ptp4 CTP-dependent diacylglycerol kinase 1 in Schizosaccharomyces pombe

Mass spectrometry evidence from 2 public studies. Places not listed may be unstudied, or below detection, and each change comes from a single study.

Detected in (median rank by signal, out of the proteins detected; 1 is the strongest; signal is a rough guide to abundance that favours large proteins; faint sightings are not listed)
cultured cells  rank 2100 of 3600 (1 study)

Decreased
Schizosaccharomyces pombe whole-cell lysates | phosphate-free medium for 8 h vs before starvation | 1.3x
Schizosaccharomyces pombe whole-cell lysates | phosphate-free medium for 12 h vs before starvation | 1.5x
Schizosaccharomyces pombe whole-cell lysates | phosphate-free medium for 24 h vs before starvation | 1.7x